## Proteins in pooled human cerebrospinal fluid without enrichment (Orbitrap Astral fast DIA)

Cerebrospinal fluid pooled from four healthy people was digested with a standard in-solution kit, with no depletion or enrichment. It was then analysed by data-independent acquisition on an Orbitrap Astral using a short gradient suited to about 30 samples per day. CSF protein comes largely from plasma filtration, with additional proteins secreted by the brain and choroid plexus.

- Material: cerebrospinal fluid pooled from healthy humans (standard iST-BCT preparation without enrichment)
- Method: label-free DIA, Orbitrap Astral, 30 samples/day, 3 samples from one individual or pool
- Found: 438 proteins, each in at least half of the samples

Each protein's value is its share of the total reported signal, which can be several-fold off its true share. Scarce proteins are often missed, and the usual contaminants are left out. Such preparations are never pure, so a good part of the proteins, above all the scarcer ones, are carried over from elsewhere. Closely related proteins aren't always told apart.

1. ALB, Albumin: 34%
2. TTR, Transthyretin: 5.9%
3. IGHG2, Immunoglobulin heavy constant gamma 2: 3%
4. SERPINA1, Alpha-1-antitrypsin: 2.8%
5. PTGDS, Prostaglandin-H2 D-isomerase: 2.8%
6. TF, Serotransferrin: 2.6%
7. IGLC2/IGLC3, Immunoglobulin lambda constant 2: 2.4%
8. IGHG3, Immunoglobulin heavy constant gamma 3: 2.4%
9. CST3, Cystatin-C: 2.2%
10. IGHG1, Immunoglobulin heavy constant gamma 1: 2.1%
11. APOA1, Apolipoprotein A-I: 1.8%
12. B2M, Beta-2-microglobulin: 1.8%
13. IGKC, Immunoglobulin kappa constant: 1.5%
14. APOD, Apolipoprotein D: 1.3%
15. IGHA1, Immunoglobulin heavy constant alpha 1: 1.3%
16. HPX, Hemopexin: 1.2%
17. AGT, Angiotensinogen: 1.1%
18. CHGB, Secretogranin-1: 0.96%
19. ORM1, Alpha-1-acid glycoprotein 1: 0.96%
20. SERPINA3, Alpha-1-antichymotrypsin: 0.69%
21. IGHG4, Immunoglobulin heavy constant gamma 4: 0.58%
22. GC, Vitamin D-binding protein: 0.54%
23. AHSG, Alpha-2-HS-glycoprotein: 0.54%
24. C3, Complement C3: 0.53%
25. A2M, Alpha-2-macroglobulin: 0.44%
26. IGLL5, Immunoglobulin lambda-like polypeptide 5: 0.43%
27. SERPINC1, Antithrombin-III: 0.39%
28. A1BG, Alpha-1B-glycoprotein: 0.39%
29. SPARCL1, SPARC-like protein 1: 0.34%
30. NBL1, Neuroblastoma suppressor of tumorigenicity 1: 0.29%
31. SPP1, Osteopontin: 0.28%
32. APLP1, Amyloid beta precursor like protein 1: 0.28%
33. CFB, Complement factor B: 0.26%
34. DKK3, Dickkopf-related protein 3: 0.26%
35. SOD1, Superoxide dismutase [Cu-Zn]: 0.25%
36. ECM1, Extracellular matrix protein 1: 0.23%
37. NRCAM, Neuronal cell adhesion molecule: 0.23%
38. OGN, Mimecan: 0.23%
39. CLSTN1, Calsyntenin-1: 0.21%
40. CHGA, Chromogranin-A: 0.19%
41. C1S, Complement C1s subcomponent: 0.19%
42. KNG1, Kininogen-1: 0.19%
43. FN1, Fibronectin: 0.18%
44. LGI1, Leucine-rich glioma-inactivated protein 1: 0.18%
45. CNTN1, Contactin-1: 0.18%
46. NPTXR, Neuronal pentraxin receptor: 0.17%
47. CP, Ceruloplasmin: 0.17%
48. B4GAT1, Beta-1,4-glucuronyltransferase 1: 0.16%
49. FGB, Fibrinogen beta chain: 0.16%
50. HP, Haptoglobin: 0.16%
51. CDH2, Cadherin-2: 0.15%
52. PENK, Proenkephalin-A: 0.15%
53. SCG2, Secretogranin-2: 0.15%
54. CNDP1, Beta-Ala-His dipeptidase: 0.15%
55. CTSD, Cathepsin D: 0.15%
56. HBB, Hemoglobin subunit beta: 0.14%
57. APP, Amyloid-beta precursor protein: 0.14%
58. PRNP, Major prion protein: 0.14%
59. NTM, Neurotrimin: 0.13%
60. GM2A, Ganglioside GM2 activator: 0.13%
61. IGHV3-30/IGHV3-33/IGHV3-30-3/…, Immunoglobulin heavy variable 3-30: 0.12%
62. AZGP1, Zinc-alpha-2-glycoprotein: 0.12%
63. PTPRZ1, Receptor-type tyrosine-protein phosphatase zeta: 0.12%
64. SERPING1, Plasma protease C1 inhibitor: 0.12%
65. NCAM1, Neural cell adhesion molecule 1: 0.12%
66. LTF, Lactotransferrin: 0.12%
67. SCG5, Neuroendocrine protein 7B2: 0.12%
68. HBA1, Hemoglobin subunit alpha: 0.11%
69. SERPINF2, Alpha-2-antiplasmin: 0.11%
70. CFH, Complement factor H: 0.11%
71. CHL1, Neural cell adhesion molecule L1-like protein: 0.11%
72. C4A, Complement C4-A: 0.11%
73. LSAMP, Limbic system-associated membrane protein: 0.11%
74. IGHV3-7, Immunoglobulin heavy variable 3-7: 0.11%
75. RPS3A, Small ribosomal subunit protein eS1: 0.1%
76. PEBP1, Phosphatidylethanolamine-binding protein 1: 0.1%
77. NELL2, Protein kinase C-binding protein NELL2: 0.098%
78. PCSK1N, ProSAAS: 0.097%
79. TIMP2, Metalloproteinase inhibitor 2: 0.096%
80. IGHV3-15, Immunoglobulin heavy variable 3-15: 0.096%
81. LGALS3BP, Galectin-3-binding protein: 0.094%
82. NPC2, NPC intracellular cholesterol transporter 2: 0.094%
83. KLK6, Kallikrein-6: 0.093%
84. YIPF3, Protein YIPF3: 0.093%
85. SERPIND1, Heparin cofactor 2: 0.089%
86. VGF, Neurosecretory protein VGF: 0.088%
87. AFM, Afamin: 0.088%
88. OPCML, Opioid-binding protein/cell adhesion molecule: 0.087%
89. FAM3C, Protein FAM3C: 0.087%
90. ECRG4, Augurin: 0.086%
91. FGG, Fibrinogen gamma chain: 0.084%
92. SIRPA, Tyrosine-protein phosphatase non-receptor type substrate 1: 0.082%
93. APLP2, Amyloid beta precursor like protein 2: 0.079%
94. PSAP, Prosaposin: 0.077%
95. SCRG1, Scrapie-responsive protein 1: 0.077%
96. PAM, Peptidyl-glycine alpha-amidating monooxygenase: 0.072%
97. CPE, Carboxypeptidase E: 0.071%
98. CNTFR, Ciliary neurotrophic factor receptor subunit alpha: 0.07%
99. LUM, Lumican: 0.065%
100. NCAM2, Neural cell adhesion molecule 2: 0.059%
101. LRG1, Leucine-rich alpha-2-glycoprotein: 0.056%
102. TMSB4X, Thymosin beta-4: 0.054%
103. PROS1, Vitamin K-dependent protein S: 0.053%
104. CD14, Monocyte differentiation antigen CD14: 0.052%
105. BCAN, Brevican core protein: 0.051%
106. SEMA7A, Semaphorin-7A: 0.05%
107. EFEMP1, EGF-containing fibulin-like extracellular matrix protein 1: 0.05%
108. F2, Prothrombin: 0.049%
109. ACTB/ACTG1, Actin, cytoplasmic 1: 0.048%
110. H2BC12/H2BC12L/H2BC5/…, Histone H2B type 1-K: 0.048%
111. NEGR1, Neuronal growth regulator 1: 0.048%
112. VCAN, Versican core protein: 0.045%
113. CTSL, Procathepsin L: 0.045%
114. APOC1, Apolipoprotein C-I: 0.044%
115. ITIH4, Inter-alpha-trypsin inhibitor heavy chain H4: 0.043%
116. TPI1, Triosephosphate isomerase: 0.041%
117. DCN, Decorin: 0.04%
118. GPR37L1, G-protein coupled receptor 37-like 1: 0.039%
119. CSF1, Macrophage colony-stimulating factor 1: 0.039%
120. ITIH2, Inter-alpha-trypsin inhibitor heavy chain H2: 0.039%
121. CTSB, Cathepsin B: 0.038%
122. CALM1/CALM2/CALM3, Calmodulin-1: 0.037%
123. TGOLN2, Trans-Golgi network integral membrane protein 2: 0.036%
124. SOD3, Extracellular superoxide dismutase [Cu-Zn]: 0.035%
125. OMD, Osteomodulin: 0.033%
126. SERPINA6, Corticosteroid-binding globulin: 0.032%
127. IGKV2-30, Immunoglobulin kappa variable 2-30: 0.032%
128. EPHA4, Ephrin type-A receptor 4: 0.031%
129. PEBP4, Phosphatidylethanolamine-binding protein 4: 0.03%
130. ALDOA, Fructose-bisphosphate aldolase A: 0.03%
131. GPX3, Glutathione peroxidase 3: 0.03%
132. KLKB1, Plasma kallikrein: 0.03%
133. OMG, Oligodendrocyte-myelin glycoprotein: 0.029%
134. IGF2, Insulin-like growth factor 2: 0.029%
135. UBB/UBC/RPS27A/…, Polyubiquitin-B: 0.029%
136. APOC2, Apolipoprotein C-II: 0.029%
137. ITIH1, Inter-alpha-trypsin inhibitor heavy chain H1: 0.028%
138. CACNA1B, Voltage-dependent N-type calcium channel subunit alpha-1B: 0.028%
139. SUSD5, Sushi domain-containing protein 5: 0.028%
140. THY1, Thy-1 membrane glycoprotein: 0.027%
141. RNASET2, Ribonuclease T2: 0.027%
142. PTPRS, Receptor-type tyrosine-protein phosphatase S: 0.027%
143. PLXDC2, Plexin domain-containing protein 2: 0.027%
144. CFHR2, Complement factor H-related protein 2: 0.026%
145. IGHM, Immunoglobulin heavy constant mu: 0.025%
146. ALCAM, CD166 antigen: 0.025%
147. ALDOC, Fructose-bisphosphate aldolase C: 0.025%
148. WDR87, WD repeat-containing protein 87: 0.024%
149. CADM3, Cell adhesion molecule 3: 0.024%
150. CGREF1, Cell growth regulator with EF hand domain protein 1: 0.024%
151. CD99L2, CD99 antigen-like protein 2: 0.024%
152. PON1, Serum paraoxonase/arylesterase 1: 0.023%
153. NRXN3, Neurexin-3: 0.023%
154. ORM2, Alpha-1-acid glycoprotein 2: 0.023%
155. IGKV3-20, Immunoglobulin kappa variable 3-20: 0.022%
156. CUTA, Protein CutA: 0.022%
157. BPNT2, Golgi-resident adenosine 3',5'-bisphosphate 3'-phosphatase: 0.022%
158. NDRG2, Protein NDRG2: 0.021%
159. CADM1, Cell adhesion molecule 1: 0.021%
160. RELN, Reelin: 0.021%
161. MDH1, Malate dehydrogenase, cytoplasmic: 0.021%
162. DAG1, Dystroglycan 1: 0.021%
163. PRKCSH, Glucosidase 2 subunit beta: 0.02%
164. NFASC, Neurofascin: 0.02%
165. ABCA2, ATP-binding cassette sub-family A member 2: 0.02%
166. IGSF8, Immunoglobulin superfamily member 8: 0.02%
167. CNTN2, Contactin-2: 0.019%
168. LYNX1, Ly-6/neurotoxin-like protein 1: 0.019%
169. CTSH, Pro-cathepsin H: 0.019%
170. CALR, Calreticulin: 0.019%
171. CACNA2D1, Voltage-dependent calcium channel subunit alpha-2/delta-1: 0.019%
172. HSPA8, Heat shock cognate 71 kDa protein: 0.019%
173. EPHA7, Ephrin type-A receptor 7: 0.019%
174. LDHB, L-lactate dehydrogenase B chain: 0.018%
175. TXN, Thioredoxin: 0.018%
176. QDPR, Dihydropteridine reductase: 0.018%
177. H2AC4/H2AC11/H2AC7/…, Histone H2A type 1-B/E: 0.018%
178. ADAM22, Disintegrin and metalloproteinase domain-containing protein 22: 0.018%
179. SERPINI1, Neuroserpin: 0.017%
180. MCAM, Cell surface glycoprotein MUC18: 0.017%
181. EFNB2, Ephrin-B2: 0.017%
182. TIMP1, Metalloproteinase inhibitor 1: 0.017%
183. GFRA1, GDNF family receptor alpha-1: 0.016%
184. CD59, CD59 glycoprotein: 0.016%
185. ISLR, Immunoglobulin superfamily containing leucine-rich repeat protein: 0.015%
186. FSTL1, Follistatin-related protein 1: 0.015%
187. SORCS2, VPS10 domain-containing receptor SorCS2: 0.015%
188. SERPINA7, Thyroxine-binding globulin: 0.015%
189. CPB2, Carboxypeptidase B2: 0.015%
190. CD163, Scavenger receptor cysteine-rich type 1 protein M130: 0.015%
191. CFI, Complement factor I: 0.015%
192. GAS6, Growth arrest-specific protein 6: 0.015%
193. C16orf89, UPF0764 protein C16orf89: 0.015%
194. PLD3, 5'-3' exonuclease PLD3: 0.015%
195. IGLV7-46, Immunoglobulin lambda variable 7-46: 0.015%
196. PDGFB, Platelet-derived growth factor subunit B: 0.015%
197. IL1RAP, Interleukin-1 receptor accessory protein: 0.014%
198. FUCA2, Plasma alpha-L-fucosidase: 0.014%
199. SEZ6L, Seizure 6-like protein: 0.014%
200. ART3, Ecto-ADP-ribosyltransferase 3: 0.014%
201. GOT1, Aspartate aminotransferase, cytoplasmic: 0.014%
202. SLITRK1, SLIT and NTRK-like protein 1: 0.013%
203. NRXN1, Neurexin-1: 0.013%
204. PGLYRP2, N-acetylmuramoyl-L-alanine amidase: 0.013%
205. ATP6AP1, V-type proton ATPase subunit S1: 0.013%
206. P0DOX2, Immunoglobulin alpha-2 heavy chain: 0.013%
207. SPOCK1, Testican-1: 0.013%
208. NEO1, Neogenin: 0.013%
209. INAFM1, Putative transmembrane protein INAFM1: 0.013%
210. HSPG2, Basement membrane-specific heparan sulfate proteoglycan core protein: 0.013%
211. PCSK1, Neuroendocrine convertase 1: 0.013%
212. LMAN2, Vesicular integral-membrane protein VIP36: 0.013%
213. BASP1, Brain acid soluble protein 1: 0.013%
214. PTPRN2, Receptor-type tyrosine-protein phosphatase N2: 0.013%
215. MINPP1, Multiple inositol polyphosphate phosphatase 1: 0.012%
216. FETUB, Fetuin-B: 0.012%
217. NRXN2, Neurexin-2: 0.012%
218. IL6ST, Interleukin-6 receptor subunit beta: 0.012%
219. KIAA1549L, UPF0606 protein KIAA1549L: 0.012%
220. GDA, Guanine deaminase: 0.012%
221. CNTNAP4, Contactin-associated protein-like 4: 0.012%
222. AGA, N(4)-(beta-N-acetylglucosaminyl)-L-asparaginase: 0.012%
223. SULF2, Extracellular sulfatase Sulf-2: 0.012%
224. LCAT, Phosphatidylcholine-sterol acyltransferase: 0.012%
225. FMOD, Fibromodulin: 0.012%
226. SPOCK3, Testican-3: 0.011%
227. CDH13, Cadherin-13: 0.011%
228. FGFR2, Fibroblast growth factor receptor 2: 0.011%
229. SOD2, Superoxide dismutase [Mn], mitochondrial: 0.011%
230. SPARC, SPARC: 0.01%
231. AMBP, Protein AMBP: 0.01%
232. L1CAM, Neural cell adhesion molecule L1: 0.01%
233. YWHAZ, 14-3-3 protein zeta/delta: 0.01%
234. IGHV6-1, Immunoglobulin heavy variable 6-1: 0.01%
235. PODXL2, Podocalyxin-like protein 2: 0.0098%
236. HEXB, Beta-hexosaminidase subunit beta: 0.0097%
237. C5, Complement C5: 0.0095%
238. SIAE, Sialate O-acetylesterase: 0.0094%
239. COLEC12, Collectin-12: 0.0093%
240. VCAM1, Vascular cell adhesion protein 1: 0.0093%
241. GGH, Gamma-glutamyl hydrolase: 0.0093%
242. PFN1, Profilin-1: 0.0092%
243. CANT1, Soluble calcium-activated nucleotidase 1: 0.0091%
244. THBS4/COMP, Thrombospondin-4: 0.0091%
245. CDH4, Cadherin-4: 0.0089%
246. C1RL, Complement C1r subcomponent-like protein: 0.0087%
247. CTSZ, Cathepsin Z: 0.0087%
248. H3C1/H3-3A/H3-4/…, Histone H3.1: 0.0085%
249. VSTM2A, V-set and transmembrane domain-containing protein 2A: 0.0085%
250. SDF4, 45 kDa calcium-binding protein: 0.0085%
251. GPNMB, Transmembrane glycoprotein NMB: 0.0085%
252. CAMK2A, Calcium/calmodulin-dependent protein kinase type II subunit alpha: 0.0083%
253. ADIPOQ, Adiponectin: 0.0082%
254. TUBB/TUBB4B/TUBB3/…, Tubulin beta chain: 0.0082%
255. NCAN, Neurocan core protein: 0.0082%
256. CPN2, Carboxypeptidase N subunit 2: 0.008%
257. GOLM1, Golgi membrane protein 1: 0.008%
258. CADM4, Cell adhesion molecule 4: 0.0079%
259. SELL, L-selectin: 0.0079%
260. MASP1, Mannan-binding lectin serine protease 1: 0.0077%
261. PRDX2, Peroxiredoxin-2: 0.0077%
262. NXPH4, Neurexophilin-4: 0.0077%
263. PPIA, Peptidyl-prolyl cis-trans isomerase A: 0.0076%
264. PCDH1, Protocadherin-1: 0.0075%
265. CD44, CD44 antigen: 0.0073%
266. FAT2, Protocadherin Fat 2: 0.0072%
267. FCGBP, IgGFc-binding protein: 0.0072%
268. PCMT1, Protein-L-isoaspartate(D-aspartate) O-methyltransferase: 0.0072%
269. BTD, Biotinidase: 0.0071%
270. SPINT2, Kunitz-type protease inhibitor 2: 0.007%
271. FGFR3, Fibroblast growth factor receptor 3: 0.007%
272. IGHV3-72, Immunoglobulin heavy variable 3-72: 0.0069%
273. YWHAB, 14-3-3 protein beta/alpha: 0.0069%
274. IGSF21, Immunoglobulin superfamily member 21: 0.0068%
275. CDH15, Cadherin-15: 0.0067%
276. SEZ6, Seizure protein 6 homolog: 0.0066%
277. EGFR, Epidermal growth factor receptor: 0.0066%
278. MYDGF, Myeloid-derived growth factor: 0.0065%
279. CLEC11A, C-type lectin domain family 11 member A: 0.0065%
280. KIT, Mast/stem cell growth factor receptor Kit: 0.0065%
281. FSTL4, Follistatin-related protein 4: 0.0064%
282. MFAP4, Microfibril-associated glycoprotein 4: 0.0063%
283. ENO2, Gamma-enolase: 0.0063%
284. IGKV4-1, Immunoglobulin kappa variable 4-1: 0.0063%
285. NRN1, Neuritin: 0.0063%
286. ITGA6, Integrin alpha-6: 0.0062%
287. IGHV4-4, Immunoglobulin heavy variable 4-4: 0.006%
288. CTSS, Cathepsin S: 0.0058%
289. ITIH3, Inter-alpha-trypsin inhibitor heavy chain H3: 0.0058%
290. HNRNPA2B1, Heterogeneous nuclear ribonucleoproteins A2/B1: 0.0058%
291. HSP90B1, Endoplasmin: 0.0057%
292. ADGRL3, Adhesion G protein-coupled receptor L3: 0.0057%
293. EFCAB14, EF-hand calcium-binding domain-containing protein 14: 0.0056%
294. MEGF8, Multiple epidermal growth factor-like domains protein 8: 0.0054%
295. PTPRG, Receptor-type tyrosine-protein phosphatase gamma: 0.0054%
296. LRP1, Prolow-density lipoprotein receptor-related protein 1: 0.0054%
297. LMAN1, Protein ERGIC-53: 0.0053%
298. SELENBP1, Methanethiol oxidase: 0.0053%
299. GALNT13, Polypeptide N-acetylgalactosaminyltransferase 13: 0.0053%
300. ICAM5, Intercellular adhesion molecule 5: 0.0052%
301. MMRN2, Multimerin-2: 0.0052%
302. COL3A1, Collagen alpha-1(III) chain: 0.0052%
303. CNTNAP2, Contactin-associated protein-like 2: 0.0052%
304. NUTF2, Nuclear transport factor 2: 0.0051%
305. EPDR1, Mammalian ependymin-related protein 1: 0.0051%
306. PCDH9, Protocadherin-9: 0.005%
307. VSIG4, V-set and immunoglobulin domain-containing protein 4: 0.005%
308. NID2, Nidogen-2: 0.0049%
309. CENPE, Centromere-associated protein E: 0.0049%
310. SPOCK2, Testican-2: 0.0048%
311. LGALS1, Galectin-1: 0.0048%
312. COTL1, Coactosin-like protein: 0.0048%
313. PLD4, 5'-3' exonuclease PLD4: 0.0046%
314. PVALB, Parvalbumin alpha: 0.0046%
315. LAMC1, Laminin subunit gamma-1: 0.0046%
316. LAMP1, Lysosome-associated membrane glycoprotein 1: 0.0046%
317. OLFM1, Noelin: 0.0045%
318. PRDX1, Peroxiredoxin-1: 0.0045%
319. ATP1B1, Sodium/potassium-transporting ATPase subunit beta-1: 0.0044%
320. QPCT, Glutaminyl-peptide cyclotransferase: 0.0044%
321. DDAH1, N(G),N(G)-dimethylarginine dimethylaminohydrolase 1: 0.0044%
322. IDS, Iduronate 2-sulfatase: 0.0044%
323. CLSTN3, Calsyntenin-3: 0.0043%
324. CBLN1, Cerebellin-1: 0.0042%
325. PROCR, Endothelial protein C receptor: 0.0042%
326. IGLV4-69, Immunoglobulin lambda variable 4-69: 0.0042%
327. CPQ, Carboxypeptidase Q: 0.0042%
328. CDH6, Cadherin-6: 0.0041%
329. CTBS, Di-N-acetylchitobiase: 0.0041%
330. CFL1, Cofilin-1: 0.004%
331. IGHV3-73, Immunoglobulin heavy variable 3-73: 0.004%
332. NSG1, Neuronal vesicle trafficking-associated protein 1: 0.004%
333. TYRO3, Tyrosine-protein kinase receptor TYRO3: 0.004%
334. TKT, Transketolase: 0.004%
335. EEF1A1/EEF1A2/EEF1A1P5, Elongation factor 1-alpha 1: 0.004%
336. HABP2, Factor VII-activating protease: 0.0039%
337. PLXDC1, Plexin domain-containing protein 1: 0.0037%
338. HEG1, Protein HEG homolog 1: 0.0037%
339. GDI1, Rab GDP dissociation inhibitor alpha: 0.0037%
340. NAXE, NAD(P)H-hydrate epimerase: 0.0036%
341. FUCA1, Tissue alpha-L-fucosidase: 0.0036%
342. CD9, CD9 antigen: 0.0035%
343. EIF3J, Eukaryotic translation initiation factor 3 subunit J: 0.0035%
344. ENPP5, Ectonucleotide pyrophosphatase/phosphodiesterase family member 5: 0.0035%
345. PIK3IP1, Phosphoinositide-3-kinase-interacting protein 1: 0.0034%
346. CYCS, Cytochrome c: 0.0034%
347. MARCKS, Myristoylated alanine-rich C-kinase substrate: 0.0034%
348. NPY, Pro-neuropeptide Y: 0.0034%
349. ALDOB, Fructose-bisphosphate aldolase B: 0.0033%
350. DNASE2, Deoxyribonuclease-2-alpha: 0.0033%
351. F9, Coagulation factor IX: 0.0033%
352. CACHD1, VWFA and cache domain-containing protein 1: 0.0032%
353. RTN4RL2, Reticulon-4 receptor-like 2: 0.0032%
354. CNTN4, Contactin-4: 0.0032%
355. LCP1, Plastin-2: 0.0031%
356. YWHAE, 14-3-3 protein epsilon: 0.003%
357. CD99, CD99 antigen: 0.003%
358. CHI3L2, Chitinase-3-like protein 2: 0.003%
359. EFNB1, Ephrin-B1: 0.003%
360. HEXA, Beta-hexosaminidase subunit alpha: 0.003%
361. SLC3A2, Amino acid transporter heavy chain SLC3A2: 0.0029%
362. DBI, Acyl-CoA-binding protein: 0.0028%
363. NENF, Neudesin: 0.0028%
364. ICOSLG, ICOS ligand: 0.0028%
365. TALDO1, Transaldolase: 0.0028%
366. H1-4/H1-3/H1-2/…, Histone H1.4: 0.0028%
367. TPP1, Tripeptidyl-peptidase 1: 0.0028%
368. CA4, Carbonic anhydrase 4: 0.0028%
369. SEMA6D, Semaphorin-6D: 0.0028%
370. ARMH4, Armadillo-like helical domain-containing protein 4: 0.0027%
371. JCHAIN, Immunoglobulin J chain: 0.0027%
372. NECTIN1, Nectin-1: 0.0027%
373. GSS, Glutathione synthetase: 0.0026%
374. AXL, Tyrosine-protein kinase receptor UFO: 0.0025%
375. FBLN2, Fibulin-2: 0.0025%
376. DSC2, Desmocollin-2: 0.0024%
377. SEMA4B, Semaphorin-4B: 0.0024%
378. CNTN3, Contactin-3: 0.0024%
379. LBP, Lipopolysaccharide-binding protein: 0.0024%
380. CALB1, Calbindin: 0.0024%
381. MLEC, Malectin: 0.0023%
382. SORL1, Sortilin-related receptor: 0.0022%
383. ANXA2, Annexin A2: 0.0022%
384. GNS, N-acetylglucosamine-6-sulfatase: 0.0021%
385. IGHV3-35, Probable non-functional immunoglobulin heavy variable 3-35: 0.0021%
386. UCHL1, Ubiquitin carboxyl-terminal hydrolase isozyme L1: 0.0021%
387. PCDHGC3, Protocadherin gamma-C3: 0.0021%
388. ADM, Pro-adrenomedullin: 0.0021%
389. MOG, Myelin-oligodendrocyte glycoprotein: 0.002%
390. DPP6, A-type potassium channel modulatory protein DPP6: 0.002%
391. SORCS1, VPS10 domain-containing receptor SorCS1: 0.002%
392. S100A6, Protein S100-A6: 0.002%
393. MANSC1, MANSC domain-containing protein 1: 0.0019%
394. PTPRK, Receptor-type tyrosine-protein phosphatase kappa: 0.0018%
395. MRC1, Macrophage mannose receptor 1: 0.0018%
396. ENDOD1, Endonuclease domain-containing 1 protein: 0.0018%
397. HSPA2, Heat shock-related 70 kDa protein 2: 0.0018%
398. CARTPT, Cocaine- and amphetamine-regulated transcript protein: 0.0018%
399. PRSS23, Serine protease 23: 0.0017%
400. ENPP6, Glycerophosphocholine cholinephosphodiesterase ENPP6: 0.0017%
401. CLN5, Bis(monoacylglycero)phosphate synthase CLN5: 0.0016%
402. HSP90AA1, Heat shock protein HSP 90-alpha: 0.0016%
403. F13B, Coagulation factor XIII B chain: 0.0016%
404. PCDHGC5, Protocadherin gamma-C5: 0.0016%
405. FAIM2, Protein lifeguard 2: 0.0016%
406. SNCG, Gamma-synuclein: 0.0016%
407. BDNF, Neurotrophic factor BDNF precursor form: 0.0016%
408. MEGF9, Multiple epidermal growth factor-like domains protein 9: 0.0015%
409. SEMA6A, Semaphorin-6A: 0.0015%
410. PALM, Paralemmin-1: 0.0015%
411. CHIT1, Chitotriosidase-1: 0.0015%
412. PCDH7, Protocadherin-7: 0.0014%
413. RCN1, Reticulocalbin-1: 0.0014%
414. FCGR3A, Low affinity immunoglobulin gamma Fc region receptor III-A: 0.0013%
415. ZP2, Zona pellucida sperm-binding protein 2: 0.0013%
416. GOLIM4, Golgi integral membrane protein 4: 0.0013%
417. HLA-B/HLA-C, HLA class I histocompatibility antigen, B alpha chain: 0.0012%
418. ADAM10, Disintegrin and metalloproteinase domain-containing protein 10: 0.0012%
419. IGLON5, IgLON family member 5: 0.0012%
420. SLC39A12, Zinc transporter ZIP12: 0.0012%
421. EPHB6, Ephrin type-B receptor 6: 0.0012%
422. GLOD4, Glyoxalase domain-containing protein 4: 0.0012%
423. PVR, Poliovirus receptor: 0.0011%
424. CBLN4, Cerebellin-4: 0.00099%
425. RIDA, 2-iminobutanoate/2-iminopropanoate deaminase: 0.00097%
426. LYVE1, Lymphatic vessel endothelial hyaluronic acid receptor 1: 0.00097%
427. B3GALNT1, UDP-GalNAc:beta-1,3-N-acetylgalactosaminyltransferase 1: 0.00097%
428. HNRNPA1/HNRNPA1L2, Heterogeneous nuclear ribonucleoprotein A1: 0.00096%
429. NHLRC3, NHL repeat-containing protein 3: 0.0009%
430. SCN2B, Sodium channel regulatory subunit beta-2: 0.0009%
431. PCDH10, Protocadherin-10: 0.00089%
432. FKBP1A, Peptidyl-prolyl cis-trans isomerase FKBP1A: 0.00085%
433. CSTB, Cystatin-B: 0.00084%
434. MSLN, Mesothelin: 0.00073%
435. ADIRF, Adipogenesis regulatory factor: 0.00067%
436. DSG2, Desmoglein-2: 0.00063%
437. SGCE, Epsilon-sarcoglycan: 0.00062%
438. TUBA1B/TUBA1A/TUBA1C, Tubulin alpha-1B chain: 0.00053%

Albumin makes up the largest share, followed by transthyretin, immunoglobulins, alpha-1-antitrypsin and beta-trace (PTGDS). Brain-derived proteins such as cystatin-C, secretogranin-1, NrCAM, LGI1 and neuronal pentraxin receptor appear among the abundant proteins. Beta-2-microglobulin, a common CSF marker, also ranks high.